## SCG5 Neuroendocrine protein 7B2 in Homo sapiens

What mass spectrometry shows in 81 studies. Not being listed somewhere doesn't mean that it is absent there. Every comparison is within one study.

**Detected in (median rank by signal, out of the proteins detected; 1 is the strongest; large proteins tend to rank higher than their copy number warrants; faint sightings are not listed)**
• pancreatic islets | no. 61 of 3600 (3 studies, 13 to 69)
• stem cell-derived islets | no. 76 of 4700 (1 study)
• ileal organoid cells | no. 13 of 22 (1 study)
• pheochromocytoma cells | no. 240 of 3600 (1 study)
• adrenal medulla | no. 210 of 2400 (1 study)
• cerebrospinal fluid | no. 120 of 720 (31 studies, middle half 91 to 200)
• aqueous humor | no. 230 of 780 (5 studies, 160 to 690)
• paraganglioma | no. 520 of 3500 (1 study)
• vitreous humor | no. 270 of 610 (2 studies, 260 to 280)
• pancreatic neuroendocrine neoplasm | no. 1300 of 7000 (1 study)
• frontal cortex | no. 1200 of 3700 (5 studies, 760 to 3200)
• temporal lobe | no. 1200 of 3800 (1 study)
• white matter | no. 790 of 1400 (1 study)
• substantia nigra | no. 1600 of 5000 (2 studies, 1200 to 2100)
• parietal cortex | no. 1400 of 3700 (1 study)
• motor cortex | no. 1600 of 3000 (1 study)
• occipital cortex | no. 1800 of 3800 (1 study)
• WaGa cells (Homo sapiens with Merkel cell polyomavirus) | no. 1900 of 4200 (1 study)
• pancreatic β-like cell spheroids | no. 1500 of 2400 (1 study)
• PeTa cells | no. 2100 of 3700 (1 study)
• premotor cortex | no. 2200 of 3700 (1 study)
• cerebral cortex | no. 2900 of 5500 (3 studies, 1900 to 3400)
• pancreatic tumor | no. 4000 of 8200 (2 studies, 2900 to 5100)
• high-grade glioma | no. 3000 of 4600 (1 study)
• TT cells | no. 4100 of 8100 (1 study)
• SH-SY5Y cells | no. 4500 of 7500 (1 study)
• prefrontal cortex | no. 5000 of 8500 (1 study)

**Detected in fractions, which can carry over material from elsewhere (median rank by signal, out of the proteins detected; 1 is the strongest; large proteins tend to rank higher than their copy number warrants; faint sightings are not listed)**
• Kelly cells, culture medium | no. 38 of 690 (1 study)
• NB-19 cells, culture medium | no. 44 of 750 (1 study)
• cerebrospinal fluid, depleted of abundant proteins | no. 78 of 750 (3 studies, 71 to 260)
• aqueous humor, depleted of abundant proteins | no. 110 of 530 (1 study)
• neuroblastoma tumoroids, culture medium | no. 210 of 1200 (1 study)
• NBL-S cells, plasma membrane | no. 430 of 4800 (1 study)
• caudate nucleus, extracellular vesicles | no. 210 of 840 (1 study)
• cerebrospinal fluid, bead-enriched fraction | no. 300 of 1500 (1 study)
• cerebrospinal fluid, extracellular vesicles | no. 330 of 1300 (1 study)
• colorectal cancer organoids, culture medium | no. 660 of 3700 (1 study)
• hippocampus, lysis buffer extract | no. 940 of 4300 (1 study)
• hippocampus, RIPA buffer extract | no. 1000 of 4200 (1 study)
• neuroblastoma xenograft, plasma membrane | no. 1200 of 4400 (1 study)

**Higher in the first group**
• day 10 vs day 0 of neuronal differentiation [H9 human embryonic stem cells differentiating into induced neurons by NGN2 induction]: 1.6x (n=2)
• day 12 vs day 0 of neuronal differentiation [H9 human embryonic stem cells differentiating into induced neurons by NGN2 induction]: 1.6x (n=2)
• retinoic acid in 10% FBS for 6 days vs undifferentiated [human SH-SY5Y neuroblastoma cells]: 6x (n=3)
• retinoic acid then retinoic acid plus TPA in 10% FBS for 6 days vs undifferentiated [human SH-SY5Y neuroblastoma cells]: 5.2x (n=3)
• retinoic acid in 3% FBS for 6 days vs undifferentiated [human SH-SY5Y neuroblastoma cells]: 8.8x (n=3)
• retinoic acid then retinoic acid plus TPA in 3% FBS for 6 days vs undifferentiated [human SH-SY5Y neuroblastoma cells]: 7.8x (n=3)
• TA shRNA knockdown vs no knockdown, both with doxycycline for 9 days [human WaGa Merkel cell carcinoma cells]: 1.7x (n=3)

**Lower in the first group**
• 0.1% blood spike-in vs no blood [cerebrospinal fluid from human donors]: 1.6x (n=4)
• day 1 vs day 0 of neuronal differentiation [H9 human embryonic stem cells differentiating into induced neurons by NGN2 induction]: 1.9x (n=2)
• day 2 vs day 0 of neuronal differentiation [H9 human embryonic stem cells differentiating into induced neurons by NGN2 induction]: 2.7x (n=2)
• day 4 vs day 0 of neuronal differentiation [H9 human embryonic stem cells differentiating into induced neurons by NGN2 induction]: 2.2x (n=2)
• day 6 vs day 0 of neuronal differentiation [H9 human embryonic stem cells differentiating into induced neurons by NGN2 induction]: 1.5x (n=2)
• pancreatoblastoma vs acinar cell carcinoma [formalin-fixed paraffin-embedded pancreas tissue from people]: quantified only in acinar carcinoma (n=10)
• crenolanib vs PDGFB [conditioned medium of human pancreatic stellate cells]: 1.7x (n=3)

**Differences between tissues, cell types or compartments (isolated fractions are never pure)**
• extracellular vesicles vs input CSF [Homo sapiens cerebrospinal fluid]: 10x lower (n=2, technical repeats)
• islets vs exocrine tissue, non-pregnant [Homo sapiens]: 46x higher (n=6)